Pole4 (DNA polymerase epsilon subunit 4), Mus musculus

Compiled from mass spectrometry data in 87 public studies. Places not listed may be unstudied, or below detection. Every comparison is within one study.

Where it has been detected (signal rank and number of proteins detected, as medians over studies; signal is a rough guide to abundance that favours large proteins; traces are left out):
- pancreatic cancer organoids — rank 1200 of 5100 (1 study)
- full-grown oocytes — rank 1400 of 3200 (2 studies, 1400 to 1500)
- 1-cell embryo — rank 1300 of 2500 (1 study)
- metaphase II oocytes — rank 1100 of 1600 (1 study)
- 2-cell embryo — rank 1300 of 2200 (1 study)
- pluripotent stem cells — rank 2400 of 7000 (1 study)
- oocytes and preimplantation embryos — rank 1500 of 2600 (1 study)
- MII oocytes — rank 2400 of 5200 (3 studies, 1200 to 3300)
- GT1-7 cells — rank 2100 of 3700 (1 study)
- preCFU-E bone marrow progenitors — rank 2400 of 4400 (1 study)
- blastocyst — rank 2400 of 4200 (1 study)
- immortalized bone marrow-derived macrophages — rank 2000 of 3000 (1 study)
- spleen — rank 3400 of 8300 (2 studies, 3100 to 3600)
- hematopoietic progenitor cells — rank 3100 of 6600 (1 study)
- late 1-cell embryo — rank 2800 of 5200 (2 studies, 2500 to 3100)
- mIMCD-3 cells — rank 2700 of 4700 (1 study)
- Th2 cells — rank 3500 of 7200 (1 study)
- CD8+ T cells — rank 3300 of 6700 (5 studies, 2900 to 4300)
- spermatocytes — rank 3400 of 7000 (1 study)
- embryonic stem cells — rank 3100 of 5600 (13 studies, middle half 2400 to 3900)
- spermatogonia — rank 3600 of 7300 (1 study)
- Ba/F3 cells — rank 3200 of 5700 (1 study)
- activated splenocytes — rank 3100 of 5000 (1 study)
- neuroblastoma tumor — rank 4200 of 8200 (2 studies, 2200 to 6200)
- Hepa 1-6 cells — rank 3600 of 6100 (2 studies, 3000 to 4200)
- cytotoxic T cells — rank 3800 of 6700 (4 studies, 2800 to 4500)
- T cells — rank 4100 of 7400 (1 study)
- embryonic fibroblasts — rank 4100 of 6900 (9 studies, middle half 2800 to 4500)
- ML-1 cells — rank 4100 of 7000 (1 study)
- CD4+ T cells — rank 3900 of 6100 (3 studies, 2100 to 4900)
- ovary — rank 4400 of 7900 (1 study)
- small cell lung cancer cells — rank 3900 of 5700 (1 study)
- NIH-3T3 cells — rank 4100 of 6200 (2 studies, 3800 to 4500)
- blood progenitor cells — rank 4800 of 8300 (1 study)
- testis — rank 4500 of 7200 (1 study)
- hepatoma cells — rank 5000 of 8600 (1 study)
- BV-2 cells — rank 4600 of 7100 (2 studies, 3800 to 5500)
- B16-F10 cells — rank 4800 of 7400 (1 study)
- thymus — rank 5100 of 8000 (1 study)
- pancreatic cancer cells — rank 4800 of 7100 (1 study)
- anterior presomitic mesoderm — rank 5200 of 7800 (1 study)

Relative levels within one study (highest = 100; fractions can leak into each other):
- MII oocytes 100, late 1-cell embryo 58, late 2-cell embryo 34, 4-cell embryo 28, down to blastocyst 17

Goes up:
- activated vs naive [primary B cells from mouse lymph nodes]: quantified only in Activated control (n=3)
- anti-CD40 (40 h) vs naive [B cells purified from lymph nodes of adult C57BL/6 mice]: quantified only in CD40 (n=3)
- anti-IgM (40 h) vs naive [B cells purified from lymph nodes of adult C57BL/6 mice]: quantified only in IgM (n=3)
- anti-IgM + anti-CD40 (40 h) vs naive [B cells purified from lymph nodes of adult C57BL/6 mice]: quantified only in IgM + CD40 (n=3)
- anti-IgM + anti-CD40 + IL-4 (40 h) vs naive [B cells purified from lymph nodes of adult C57BL/6 mice]: quantified only in IgM + CD40 + IL-4 (n=3)
- anti-IgM + IL-4 (40 h) vs naive [B cells purified from lymph nodes of adult C57BL/6 mice]: quantified only in IgM + IL-4 (n=3)
- 48 h vs 0 h [mouse embryonic stem cell-derived gastruloids]: quantified only in 48 h (n=3)
- CCl4 vs olive oil control [liver of male C57BL/6 mice]: 1.5-fold (n=3)
- postnatal day 15 vs day 10 [oocytes isolated from mouse ovaries]: 2-fold (n=6)
- cold (5 °C) vs thermoneutral (30 °C), 3 weeks [subcutaneous white adipose tissue of male C57BL/6J mice]: 1.5-fold (n=5)

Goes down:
- MYCi361 vs untreated, both activated [primary B cells from mouse lymph nodes]: 1.9-fold (n=3)
- TLR9 ligand added vs none, in wild-type B cells stimulated with anti-IgM and anti-CD40 [splenic CD23+ B cells from mice, purified and stimulated in vitro]: 1.7-fold (n=4)
- TLR9 ligand added vs none, in Rock1 knockout B cells stimulated with anti-IgM and anti-CD40 [splenic CD23+ B cells from mice, purified and stimulated in vitro]: 1.8-fold (n=4)
- Compound 27 Elovl1 inhibitor (5 days) vs vehicle [cytoplasmic fraction of bone marrow cells from INR leukemic mice co-cultured with bone marrow endothelial cells]: 1.5-fold (n=3)
- 24 h starvation vs untreated [cultured Kras-driven mouse cancer cells (PMXS vector control line)]: 1.6-fold (n=3)
- serum/LIF steady state vs 2iL ground state [mouse E14Tg2a embryonic stem cells]: 1.6-fold (n=3)
- 50 nM rapamycin (40 h) vs DMSO in Ctu1 knockout cells [mouse EPP2 pancreatic cancer cells with doxycycline-induced Cas9]: 1.5-fold (n=5)
- 50 nM rapamycin (40 h) vs DMSO in Elp3 knockout cells [mouse EPP2 pancreatic cancer cells with doxycycline-induced Cas9]: 1.6-fold (n=5)
- 96 h vs 0 h [mouse embryonic stem cell-derived gastruloids]: 1.7-fold (n=3)
- medium from Atg7 knockout adipocytes vs medium from wild type adipocytes, both on high-fat diet [medium conditioned for 24 h by gonadal white adipose tissue adipocytes from high-fat-diet-fed mice]: 1.7-fold (n=4)
- NPLC0393 vs no NPLC0393, both with CCl4 [liver of male C57BL/6 mice]: 1.5-fold (n=3)
- Neisseria OMVs (50 µg/mL, 24 h) vs PBS [mouse macrophages in culture]: 2.3-fold (n=3)
- IgE and IL-33 vs untreated [cultured primary mouse mast cells]: 1.6-fold (n=4)
- IgE, IL-4 and IL-33 vs untreated [cultured primary mouse mast cells]: 2.1-fold (n=4)
- CpG vs mock [MutuDC dendritic cell line from mouse]: 1.8-fold (n=3)
- IFN-γ and LPS (24 h) vs untreated [mouse RAW264.7 macrophage cell line]: 12-fold (n=3, technical repeats)
- LPS vs untreated, in ROSA control knockout cells [RAW264.7-Dox-Cas9 mouse macrophage cells with Cas9 induced by doxycycline]: 2.1-fold (n=3)
- early pachytene vs zygotene spermatocytes [sorted male germ cells from mouse testis]: 1.6-fold (n=3)
- early diplotene vs late pachytene spermatocytes [sorted male germ cells from mouse testis]: 3.7-fold (n=3)
- 4 weeks vs 1 week of age [spleen of C57BL/6J mice]: 2.2-fold (n=10)
- 8 weeks vs 4 weeks of age [spleen of C57BL/6J mice]: 1.9-fold (n=10)

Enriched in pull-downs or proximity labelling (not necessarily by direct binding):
- POLE3-TurboID pull-down vs control [streptavidin pull-downs of biotinylated proteins from S-phase synchronized mouse NIH3T3 cells]: quantified only in POLE3 (n=2)
- POLE4-TurboID pull-down vs control [streptavidin pull-downs of biotinylated proteins from S-phase synchronized mouse NIH3T3 cells]: quantified only in POLE4 (n=2)

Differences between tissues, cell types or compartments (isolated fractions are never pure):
- preCFU-E vs preMegE, both wild type [Mus musculus]: 1.8-fold higher (n=3)

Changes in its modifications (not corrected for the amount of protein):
- S25 phosphorylation (Q9CQ36): EPO vs untreated, wild-type JAK2 [mouse Ba/F3 pro-B cells expressing JAK2]: quantified only in WT untreated (n=4)
- S25 phosphorylation (Q9CQ36): ruxolitinib and EPO vs EPO alone, wild-type JAK2 [mouse Ba/F3 pro-B cells expressing JAK2]: quantified only in WT RUX+EPO (n=4)
- T11 phosphorylation (Q9CQ36): dexamethasone vs untreated, both insulin-stimulated [mouse 3T3-L1 adipocytes differentiated in culture]: 2.8-fold higher (n=4)
- T11 phosphorylation (Q9CQ36): dexamethasone vs untreated, both unstimulated [mouse 3T3-L1 adipocytes differentiated in culture]: 3.6-fold higher (n=4)